== OSBPL3 – Oxysterol-binding protein, Canis lupus ==

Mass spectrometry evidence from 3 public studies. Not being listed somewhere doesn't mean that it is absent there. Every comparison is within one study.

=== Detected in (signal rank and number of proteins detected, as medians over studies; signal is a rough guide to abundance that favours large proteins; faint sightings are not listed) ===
• SI-6 cells (Canis lupus familiaris with Influenza A virus)	#410 of 1300 (1 study)
• MDCK cells (Canis lupus familiaris with Influenza A virus)	#420 of 1300 (1 study)
• endothelial colony-forming cells	#2000 of 7200 (1 study)

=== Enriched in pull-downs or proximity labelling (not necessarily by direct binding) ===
• claudin 24 pull-down vs GFP alone, in anti-GFP pull-downs from MDCK-C7 cells expressing tagged human claudins or GFP: 2.2-fold (n=4)